Title: Drosophila melanogaster Aats-asn, Asparagine--tRNA ligase

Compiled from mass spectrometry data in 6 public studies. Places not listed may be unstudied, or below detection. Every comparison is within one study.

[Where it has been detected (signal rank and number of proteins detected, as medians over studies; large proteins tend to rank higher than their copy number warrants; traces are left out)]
* S2R+ cells — #460 of 4200 (1 study)
* whole body — #700 of 3100 (1 study)
* midgut — #740 of 2400 (1 study)
* head — #1100 of 5300 (1 study)
* male accessory gland — #600 of 1500 (1 study)

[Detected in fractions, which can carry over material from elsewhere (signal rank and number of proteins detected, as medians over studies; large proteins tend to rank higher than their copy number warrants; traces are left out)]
* L2-4 cells, cytoplasm — #270 of 3300 (1 study)
* L2-4 cells, membranes — #480 of 3900 (1 study)
* L2-4 cells, soluble nuclear extract — #520 of 3800 (1 study)
* L2-4 cells, chromatin — #640 of 3400 (1 study)